**MKNK1 – MAP kinase-interacting serine/threonine-protein kinase 1, Homo sapiens [Q9BUB5]**

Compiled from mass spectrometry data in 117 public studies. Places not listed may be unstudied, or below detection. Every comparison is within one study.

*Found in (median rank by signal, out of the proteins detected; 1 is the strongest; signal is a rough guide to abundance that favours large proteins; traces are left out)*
• blastocyst; no. 1700 of 5800 (1 study)
• head and neck squamous cell carcinoma tumor; no. 2200 of 9200 (1 study)
• 2-cell embryo; no. 2400 of 6100 (1 study)
• MEG-01 cells; no. 2800 of 7300 (2 studies, 1800 to 3900)
• OVCAR-3 cells; no. 2900 of 7300 (1 study)
• microglia; no. 2900 of 7200 (1 study)
• blood; no. 2100 of 3400 (1 study)
• RC-K8 cells; no. 3200 of 7800 (1 study)
• OV81.2 cells; no. 3100 of 7200 (1 study)
• THP-1 macrophages (Homo sapiens with Vaccinia virus); no. 3100 of 7200 (1 study)
• myocardium; no. 2900 of 6000 (1 study)
• gastric cancer cell lines; no. 3200 of 7500 (1 study)
• germinal vesicle oocytes; no. 2900 of 6000 (1 study)
• iPSC-derived macrophages; no. 3200 of 7200 (2 studies, 1700 to 4700)
• BT-474 cells; no. 2800 of 5600 (1 study)
• OV231 cells; no. 3300 of 7200 (1 study)
• SK-BR-3 cells; no. 3000 of 5600 (1 study)
• pleura; no. 3000 of 5500 (1 study)
• THP-1 macrophages; no. 3100 of 5500 (3 studies, 2700 to 3200)
• HCT-15 cells; no. 3000 of 5400 (1 study)
• TEX cells; no. 3500 of 6800 (1 study)
• T47D cells; no. 3200 of 5600 (1 study)
• JJN-3 cells; no. 4000 of 8400 (1 study)
• NCI-H929 cells; no. 4100 of 8500 (1 study)
• monocyte-derived macrophages; no. 3400 of 5800 (3 studies, 2900 to 3800)
• MDA-MB-231-LM2 cells; no. 3400 of 5600 (1 study)
• KMS-34 cells; no. 3100 of 4700 (1 study)
• MM.1S cells; no. 3700 of 6900 (2 studies, 2600 to 4800)
• NCI-H1568 cells; no. 3800 of 7200 (1 study)
• MV4-11 cells; no. 3900 of 7400 (3 studies, 2900 to 6100)
• PC-3 cells; no. 4200 of 8300 (2 studies, 2500 to 5800)
• LS180 cells; no. 4900 of 11000 (1 study)
• T cells; no. 3400 of 5100 (1 study)
• MCF10A cells; no. 3900 of 6500 (2 studies, 2800 to 4900)
• iPSC-derived microglia; no. 3900 of 6500 (1 study)
• MDA-MB-231 cells; no. 4200 of 7500 (2 studies, 3300 to 5100)
• SUM159PT cells; no. 3600 of 5600 (1 study)
• renal proximal tubular epithelial cells (Homo sapiens with BK polyomavirus); no. 3900 of 6400 (1 study)
• renal proximal tubular epithelial cells; no. 3900 of 6400 (1 study)
• exocrine pancreas; no. 4100 of 6700 (1 study)
• OCI-AML5 cells; no. 3800 of 5900 (1 study)
• HUVEC-CS cells; no. 3900 of 5900 (1 study)
• MDA-MB-468 cells; no. 4100 of 6700 (3 studies, 2500 to 4600)
• K562 cells; no. 4400 of 7600 (6 studies, 1600 to 5200)
• SET-2 cells; no. 3900 of 5900 (1 study)
• HEK293T cells; no. 4600 of 8100 (7 studies, 3900 to 6000)
• HEL92.1.7 cells; no. 4000 of 5800 (1 study)
• urothelial cells (Homo sapiens with BK polyomavirus); no. 4500 of 7500 (1 study)
• urothelial cells; no. 4600 of 7500 (1 study)
• SK-MEL-28 cells; no. 5500 of 11000 (1 study)
• GP2d cells; no. 4400 of 6700 (1 study)
• HaCaT cells; no. 5100 of 9000 (2 studies, 4200 to 6000)
• K029A cells; no. 4300 of 6300 (1 study)
• IMR-90 cells; no. 5000 of 8500 (1 study)
• LM2 cells; no. 4600 of 7100 (1 study)
• HMC3 cells; no. 5000 of 8200 (1 study)
• HepG2 cells; no. 5000 of 8200 (1 study)
• HEK293 cells; no. 5300 of 8900 (5 studies, 3500 to 6000)
• Jurkat cells; no. 4900 of 7600 (4 studies, 4300 to 5700)
• AML cells; no. 4600 of 6600 (1 study)
• A-498 cells; no. 4900 of 7400 (1 study)
• H441 cells; no. 4900 of 7600 (1 study)
• glioblastoma cells; no. 4800 of 7200 (1 study)
• embryonic stem cells; no. 4800 of 7200 (1 study)
• HAP1 cells; no. 5300 of 8600 (3 studies, 3400 to 6300)
• A431 cells; no. 5100 of 7900 (1 study)
• lymphoma cell lines; no. 5600 of 9100 (1 study)
• 293T cells (Homo sapiens with Severe acute respiratory syndrome coronavirus 2); no. 5100 of 7600 (1 study)
• Flp-In T-REx 293 cells; no. 5400 of 8300 (1 study)
• melanoma cells; no. 5100 of 7400 (1 study)
• 293T cells; no. 5200 of 7600 (1 study)
• kidney tubular epithelial cells; no. 5800 of 9200 (1 study)
• iPSC-derived dopaminergic neurons; no. 5700 of 8800 (1 study)
• Huh7 cells; no. 6200 of 10000 (2 studies, 6000 to 6400)
• HEK293 Flp-In cells; no. 5600 of 8400 (1 study)
• LPS141 cells; no. 5700 of 8200 (1 study)
• D283 Med cells; no. 6100 of 9600 (1 study)
• PSN1 cells; no. 6000 of 8900 (1 study)
• aortic endothelial cells; no. 5900 of 8600 (1 study)
• 1321N1 cells; no. 6700 of 11000 (1 study)
• T-REx-293 cells; no. 6100 of 8900 (1 study)
• HT-1080 cells; no. 6100 of 8900 (1 study)
• HCT116 cells; no. 6100 of 8700 (3 studies, 3400 to 6100)
• MCF7 cells; no. 6200 of 8900 (1 study)
• induced pluripotent stem cells; no. 6500 of 9600 (1 study)

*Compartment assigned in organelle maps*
• cytosol, including cytoskeleton; U251 cells
• cytosol; HEK293 cells

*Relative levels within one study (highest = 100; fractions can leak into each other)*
• HCC1954 cells 100, HCC70 cells 100, HCC1187 cells 86, SK-BR-3 cells 81, down to HCC1569 cells 52
• MDA-MB-468 cells 100, MDA-MB-231 cells 68, HCC1937 cells 67, BT-549 cells 66, down to HCC1599 cells 51

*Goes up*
• ITM2B knockdown vs control — migrasomes purified from human 786-O renal carcinoma cells — 1.5× (n=3)
• 5 µM FRB44 vs untreated — patient-derived GNS166 glioma stem cells cultured as adherent neural stem cell cultures — 1.9× (n=4)
• 5 µM FRB56 vs untreated — patient-derived GNS166 glioma stem cells cultured as adherent neural stem cell cultures — 2.1× (n=4)
• MG132 vs DMSO in cysteine-free medium — human HEK293T cells — 3.3× (n=4)
• long-term estrogen deprivation vs parental regular medium — human MCF7 breast cancer cells — 1.8× (n=3)
• day 10 vs day 1 of differentiation, without IGF1 — primary human myotubes differentiated in culture from skeletal muscle myoblasts in serum-free medium — quantified only in -IGF1 day 10 (n=4)
• day 10 vs day 1 of differentiation, with IGF1 — primary human myotubes differentiated in culture from skeletal muscle myoblasts in serum-free medium — quantified only in +IGF1 day 10 (n=4)

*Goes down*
• 22Rv1 prostate cancer cells vs benign RWPE-1 cells, both in MEM — human 22Rv1 prostate cancer cells vs human RWPE-1 benign prostate epithelial cells — 1.8× (n=3)
• CR-1-31-B (10 nM, 36 h) vs DMSO — human A375 melanoma cells — 1.9× (n=4)
• CR-1-31-B (10 nM, 36 h) vs DMSO — BRAF-inhibitor-resistant human A375R melanoma cells selected with PLX4032 — 1.8× (n=4)
• STBD1 siRNA knockdown vs control siRNA — human clear cell renal cell carcinoma (ccRCC) cell line cells — 2.7× (n=3)
• neoplastic parenchyma vs histologically healthy acinar parenchyma — microdissected parenchymal regions of pancreas from pancreatic ductal adenocarcinoma patients — 4.3× (n=9)
• gefitinib-resistant HCC827/GR vs parental HCC827 — human HCC827 lung adenocarcinoma cells — 1.5× (n=3)
• chronic heat stress 39 °C for 4 days vs 37 °C, wild type — human HEK293T cells — 2.2× (n=3)
• chronic heat stress 39 °C for 1 day vs 37 °C, Hsp90α knockout — human HEK293T cells — 1.6× (n=3)
• chronic heat stress 39 °C for 4 days vs 37 °C, Hsp90α knockout — human HEK293T cells — 1.5× (n=3)
• MERS-CoV infection (24 h) vs mock — human Huh7 hepatoma cells — 1.4× (n=3)
• Ngn2-induced neurons (18 days) vs hiPSCs — human hiPSC-derived Ngn2-induced neurons vs human hiPSCs — 5.3× (n=2)
• day 8 vs day 0 of neuronal differentiation — H9 human embryonic stem cells differentiating into induced neurons by NGN2 induction — 1.3× (n=2)
• day 10 vs day 0 of neuronal differentiation — H9 human embryonic stem cells differentiating into induced neurons by NGN2 induction — 1.6× (n=2)
• day 12 vs day 0 of neuronal differentiation — H9 human embryonic stem cells differentiating into induced neurons by NGN2 induction — 1.9× (n=2)
• co-culture with neural progenitor cells vs spheroids alone — human MCF-7 breast cancer cells FACS-sorted from 3D spheroids — 1.9× (n=4)
• PRLX-93936 (500 nM, 10 h) vs DMSO — human PANC-1 pancreatic cancer cells — 1.8× (n=3)
• day 3 vs day 0 of neuronal induction, 2D culture — human ReNcell neural stem cells differentiated into neurons — 1.4× (n=2)
• day 8 vs day 0 of neuronal induction, 2D culture — human ReNcell neural stem cells differentiated into neurons — 1.4× (n=2)
• day 18 vs day 0 of neuronal induction, 2D culture — human ReNcell neural stem cells differentiated into neurons — 1.5× (n=2)
• Semliki Forest virus infection vs mock — human THP-1 cells — 1.9× (n=4)
• MVA infection (12 h) vs mock-infected (12 h) — PMA-differentiated human THP-1 macrophages — 1.4× (n=2)
• MVA infection with cytosine arabinoside (12 h) vs mock-infected (12 h) — PMA-differentiated human THP-1 macrophages — 1.4× (n=2)

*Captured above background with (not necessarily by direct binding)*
• FLAG-MAPK1 pull-down vs empty vector pull-down — anti-FLAG pull-downs from human HCT116 colon cancer cells — 3.3× (n=6)
• FLAG-MAPK1 pull-down vs empty vector pull-down — anti-FLAG pull-downs from human HKE3 colon cancer cells — 8.9× (n=6)
• APEX2-ULK1 wild type vs APEX2 alone, both tethered to mitochondria — APEX2 proximity-labelling streptavidin pull-downs from human U2OS Flp-In T-REx cells expressing mitochondria-anchored FRB-FIS1 — quantified only in ULK1 wild-type (n=3)

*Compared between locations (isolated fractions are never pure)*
• nucleus vs cytosol, resting cells — Homo sapiens CD4+ T cells — 6.2× lower (n=3)
• membrane/organelle fraction vs cytosol, resting cells — Homo sapiens CD4+ T cells — 2.8× lower (n=3)

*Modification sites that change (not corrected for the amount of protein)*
• S221 phosphorylation (Q9BUB5): 10% serum (10 min) vs untreated — human cardiac myocytes (HCM) in culture — 2.4× lower (n=4)
• S226 phosphorylation (Q9BUB5): cisplatin for 24 h vs untreated, V5-CT45 cells — human OVCAR5 ovarian cancer cells — 2× higher (n=4)
• S39 phosphorylation (Q9BUB5): 10% serum (10 min) vs untreated — human BT-474 cells — 3.1× higher (n=4)
• T385 phosphorylation (Q9BUB5): 10% serum (10 min) vs untreated — human BT-474 cells — 14× higher (n=4)
• T385 phosphorylation (Q9BUB5): 10% serum (10 min) vs untreated — human cardiac myocytes (HCM) in culture — 30× higher (n=4)
• T385 phosphorylation (Q9BUB5): 10% serum (10 min) vs untreated — human DLD-1 cells — 25× higher (n=4)
• T385 phosphorylation (Q9BUB5): 10% serum (10 min) vs untreated — human HaCaT cells — 30× higher (n=4)
• T385 phosphorylation (Q9BUB5): 10% serum (10 min) vs untreated — human ML-1 cells — 12× higher (n=4)